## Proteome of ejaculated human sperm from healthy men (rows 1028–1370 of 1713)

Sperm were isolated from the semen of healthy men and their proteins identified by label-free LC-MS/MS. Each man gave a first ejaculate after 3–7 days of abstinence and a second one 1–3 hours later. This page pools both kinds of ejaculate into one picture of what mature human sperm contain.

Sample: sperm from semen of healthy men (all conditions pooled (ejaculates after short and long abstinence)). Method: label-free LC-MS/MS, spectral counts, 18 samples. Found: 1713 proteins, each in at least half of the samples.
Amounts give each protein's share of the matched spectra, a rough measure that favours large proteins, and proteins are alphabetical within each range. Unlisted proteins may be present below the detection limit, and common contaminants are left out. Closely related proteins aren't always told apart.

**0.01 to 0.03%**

| Gene | Protein id |
| --- | --- |
| AAAS | Q9NRG9 |
| ABCE1 | P61221 |
| ACAD8 | Q9UKU7 |
| ACSS2 | Q9NR19 |
| ACTR2 | P61160 |
| ADAM29 | Q9UKF5 |
| AHSA1 | O95433 |
| AIMP2 | Q13155 |
| AK2 | P54819 |
| ALDH1L1 | O75891 |
| ALDH4A1 | P30038 |
| AMDHD2 | Q9Y303 |
| ANXA13 | P27216 |
| AP2M1 | Q96CW1 |
| APRT | P07741 |
| ARFIP1 | P53367 |
| ARHGAP6 | O43182 |
| ARHGEF7 | Q14155 |
| ARMC6 | Q6NXE6 |
| ARPC1A | Q92747 |
| ARSA | P15289 |
| ATG7 | O95352 |
| ATP1B3 | P54709 |
| ATP2A3 | Q93084 |
| ATP6V0A1 | Q93050 |
| ATP6V0D1 | P61421 |
| BAG2 | O95816 |
| C11orf54 | Q9H0W9 |
| C17orf75 | Q9HAS0 |
| C2CD6 | Q53TS8 |
| CACYBP | Q9HB71 |
| CAMKK2 | Q96RR4 |
| CAPN11 | Q9UMQ6 |
| CAPN5 | O15484 |
| CAPZA1 | P52907 |
| CAPZA2 | P47755 |
| CAT | P04040 |
| CCDC116 | Q8IYX3 |
| CCDC146 | Q8IYE0 |
| CCDC168 | Q8NDH2 |
| CCDC6 | Q16204 |
| CCDC65 | Q8IXS2 |
| CDC42 | P60953 |
| CERT1 | Q9Y5P4 |
| CFAP161 | Q6P656 |
| CFAP251 | Q8TBY9 |
| CFAP263 | Q9H0I3 |
| CFAP276 | Q5T5A4 |
| CFAP70 | Q5T0N1 |
| CFAP91 | Q7Z4T9 |
| CFAP96 | A7E2U8 |
| CHORDC1 | Q9UHD1 |
| CIMAP1B | A8MYP8 |
| CLGN | O14967 |
| CNP | P09543 |
| COPS3 | Q9UNS2 |
| COPS5 | Q92905 |
| COX5B | P10606 |
| COX6C | P09669 |
| CSK | P41240 |
| CSTB | P04080 |
| CTNNA1 | P35221 |
| CTSH | P09668 |
| DCDC2C | A8MYV0 |
| DCTN3 | O75935 |
| DCTN4 | Q9UJW0 |
| DCUN1D1 | Q96GG9 |
| DDAH2 | O95865 |
| DDOST | P39656 |
| DDX19B | Q9UMR2 |
| DEFB126 | Q9BYW3 |
| DGKA | P23743 |
| DGUOK | Q16854 |
| DHRS7B | Q6IAN0 |
| DHX29 | Q7Z478 |
| DIP2A | Q14689 |
| DNAI2 | Q9GZS0 |
| DNAI3 | Q8IWG1 |
| DOCK1 | Q14185 |
| DPP7 | Q9UHL4 |
| DRC1 | Q96MC2 |
| DRG2 | P55039 |
| DTYMK | P23919 |
| DYNC1LI2 | O43237 |
| ECI1 | P42126 |
| EEF1B2 | P24534 |
| EEFSEC | P57772 |
| EFHD2 | Q96C19 |
| EIF2B1 | Q14232 |
| EIF2B4 | Q9UI10 |
| EIF2B5 | Q13144 |
| EIF2S2 | P20042 |
| EIF4G2 | P78344 |
| EIF4G3 | O43432 |
| ELSPBP1 | Q96BH3 |
| EML4 | Q9HC35 |
| ENPP3 | O14638 |
| EPHX1 | P07099 |
| ERLIN1 | O75477 |
| EXOC1 | Q9NV70 |
| EXOC2 | Q96KP1 |
| EXOC4 | Q96A65 |
| EXOC7 | Q9UPT5 |
| FAHD2B | Q6P2I3 |
| FAM81B | Q96LP2 |
| FARSA | Q9Y285 |
| FLOT2 | Q14254 |
| FNDC8 | Q8TC99 |
| FNTA | P49354 |
| FTH1 | P02794 |
| FXR1 | P51114 |
| GALK2 | Q01415 |
| GAPVD1 | Q14C86 |
| GEMIN4 | P57678 |
| GFUS | Q13630 |
| GGCT | O75223 |
| GLIPR1L1 | Q6UWM5 |
| GLUD1 | P00367 |
| GMPPA | Q96IJ6 |
| GNAO1 | P09471 |
| GNMT | Q14749 |
| GOLGA3 | Q08378 |
| GPD2 | P43304 |
| GRHPR | Q9UBQ7 |
| GRN | P28799 |
| GSK3B | P49841 |
| GSTO2 | Q9H4Y5 |
| GSTT2B | P0CG30 |
| GYS1 | P13807 |
| H3-3A | P84243 |
| HBB | P68871 |
| HDHD5 | Q9BXW7 |
| HECTD3 | Q5T447 |
| HECTD4 | Q9Y4D8 |
| HEXA | P06865 |
| HEXB | P07686 |
| HINT2 | Q9BX68 |
| HMGCS1 | Q01581 |
| HNRNPA3 | P51991 |
| HNRNPD | Q14103 |
| HNRNPK | P61978 |
| HNRNPU | Q00839 |
| HSDL2 | Q6YN16 |
| HSPBP1 | Q9NZL4 |
| HTATIP2 | Q9BUP3 |
| IBA57 | Q5T440 |
| IDH2 | P48735 |
| IDI1 | Q13907 |
| ILK | Q13418 |
| INPP4B | O15327 |
| IQCG | Q9H095 |
| IQUB | Q8NA54 |
| IRF6 | O14896 |
| KIF21A | Q7Z4S6 |
| KLC4 | Q9NSK0 |
| KPNA3 | O00505 |
| LAMA5 | O15230 |
| LCMT1 | Q9UIC8 |
| LIMCH1 | Q9UPQ0 |
| LMNA | P02545 |
| LMNB2 | Q03252 |
| LRRC23 | Q53EV4 |
| LRSAM1 | Q6UWE0 |
| LSS | P48449 |
| LYPLA2 | O95372 |
| LYZL1 | Q6UWQ5 |
| MALT1 | Q9UDY8 |
| MAPRE1 | Q15691 |
| MLEC | Q14165 |
| MMEL1 | Q495T6 |
| MMS19 | Q96T76 |
| MMUT | P22033 |
| MOGS | Q13724 |
| MPI | P34949 |
| MPO | P05164 |
| MT-CO2 | P00403 |
| MUC5AC | P98088 |
| MVD | P53602 |
| MVK | Q03426 |
| MVP | Q14764 |
| MXRA5 | Q9NR99 |
| MYCBP | Q99417 |
| NADSYN1 | Q6IA69 |
| NDC1 | Q9BTX1 |
| NDUFA9 | Q16795 |
| NDUFB10 | O96000 |
| NDUFS2 | O75306 |
| NDUFS3 | O75489 |
| NEK9 | Q8TD19 |
| NFKB1 | P19838 |
| NIPSNAP3A | Q9UFN0 |
| NIT1 | Q86X76 |
| NIT2 | Q9NQR4 |
| NME2 | P22392 |
| NME5 | P56597 |
| NME7 | Q9Y5B8 |
| NMES1 | Q9C002 |
| NPLOC4 | Q8TAT6 |
| NPM1 | P06748 |
| NT5C | Q8TCD5 |
| NUDT4 | Q9NZJ9 |
| ODAD1 | Q96M63 |
| PAK2 | Q13177 |
| PANK4 | Q9NVE7 |
| PCM1 | Q15154 |
| PCYOX1 | Q9UHG3 |
| PDE11A | Q9HCR9 |
| PDPR | Q8NCN5 |
| PEPD | P12955 |
| PGAM1 | P18669 |
| PGM2 | Q96G03 |
| PHKA2 | P46019 |
| PHKG2 | P15735 |
| PIERCE1 | Q5BN46 |
| PLA2G6 | O60733 |
| PLCZ1 | Q86YW0 |
| PLOD1 | Q02809 |
| PM20D2 | Q8IYS1 |
| PMFBP1 | Q8TBY8 |
| PMM2 | O15305 |
| POLR2B | P30876 |
| PPL | O60437 |
| PPP3CA | Q08209 |
| PPP5C | P53041 |
| PRCP | P42785 |
| PRDX4 | Q13162 |
| PRKAA1 | Q13131 |
| PRKRA | O75569 |
| PRPSAP2 | O60256 |
| PRSS12 | P56730 |
| PRSS37 | A4D1T9 |
| PRSS54 | Q6PEW0 |
| PRXL2A | Q9BRX8 |
| PSMB1 | P20618 |
| PSMD7 | P51665 |
| PSMD9 | O00233 |
| PTGR2 | Q8N8N7 |
| PTPN23 | Q9H3S7 |
| QNG1 | Q5T6V5 |
| RAB11B | Q15907 |
| RAB18 | Q9NP72 |
| RAB27B | O00194 |
| RAB5A | P20339 |
| RAB6A | P20340 |
| RAB8A | P61006 |
| RABGAP1 | Q9Y3P9 |
| RALGAPB | Q86X10 |
| RANBP1 | P43487 |
| RANGAP1 | P46060 |
| RDH11 | Q8TC12 |
| RELA | Q04206 |
| RELCH | Q9P260 |
| RHPN2 | Q8IUC4 |
| ROCK2 | O75116 |
| RPL10A | P62906 |
| RPL15 | P61313 |
| RPL23 | P62829 |
| RPL9 | P32969 |
| RPS15A | P62244 |
| RPS16 | P62249 |
| RPS6KA1 | Q15418 |
| RPS7 | P62081 |
| RUFY1 | Q96T51 |
| S100A11 | P31949 |
| SACM1L | Q9NTJ5 |
| SBDS | Q9Y3A5 |
| SCAMP1 | O15126 |
| SDF2L1 | Q9HCN8 |
| SEC23B | Q15437 |
| SEPTIN2 | Q15019 |
| SERPINA1 | P01009 |
| SERPINA5 | P05154 |
| SH3GL1 | Q99961 |
| SH3GL3 | Q99963 |
| SH3GLB2 | Q9NR46 |
| SKIC8 | Q9GZS3 |
| SKP1 | P63208 |
| SLC2A3 | P11169 |
| SMOC1 | Q9H4F8 |
| SNAP23 | O00161 |
| SPAG16 | Q8N0X2 |
| SPATA19 | Q7Z5L4 |
| SPATA31C2 | B4DYI2 |
| SPATA31F1 | Q6ZU69 |
| SPINT3 | P49223 |
| SPMIP5 | Q8WW14 |
| SPMIP7 | A4D263 |
| SPR | P35270 |
| SPRYD7 | Q5W111 |
| SQSTM1 | Q13501 |
| SRI | P30626 |
| SRP54 | P61011 |
| SRP72 | O76094 |
| STARD10 | Q9Y365 |
| STAT2 | P52630 |
| STEAP4 | Q687X5 |
| STK11 | Q15831 |
| STK3 | Q13188 |
| STK39 | Q9UEW8 |
| SULT2B1 | O00204 |
| SUMF2 | Q8NBJ7 |
| SWAP70 | Q9UH65 |
| SYNCRIP | O60506 |
| TBC1D15 | Q8TC07 |
| TBCA | O75347 |
| TBK1 | Q9UHD2 |
| TES | Q9UGI8 |
| TLE4 | Q04727 |
| TMED2 | Q15363 |
| TMEM209 | Q96SK2 |
| TNKS1BP1 | Q9C0C2 |
| TPD52 | P55327 |
| TRAP1 | Q12931 |
| TRIM42 | Q8IWZ5 |
| TRIM69 | Q86WT6 |
| TRIML1 | Q8N9V2 |
| TRIP13 | Q15645 |
| TTC27 | Q6P3X3 |
| TWF1 | Q12792 |
| TXN | P10599 |
| TXNL1 | O43396 |
| TXNRD1 | Q16881 |
| UBA3 | Q8TBC4 |
| UBA5 | Q9GZZ9 |
| UBE2K | P61086 |
| UBE2L5 | A0A1B0GUS4 |
| UBE2N | P61088 |
| UBE3C | Q15386 |
| UBE4A | Q14139 |
| UBXN11 | Q5T124 |
| UBXN6 | Q9BZV1 |
| UCHL1 | P09936 |
| UCHL5 | Q9Y5K5 |
| UQCRFS1 | P47985 |
| USP24 | Q9UPU5 |
| VPS11 | Q9H270 |
| VPS4A | Q9UN37 |
| WASHC5 | Q12768 |
| WDR11 | Q9BZH6 |
| WDR35 | Q9P2L0 |
| WDR37 | Q9Y2I8 |
| WDR44 | Q5JSH3 |
| WNK1 | Q9H4A3 |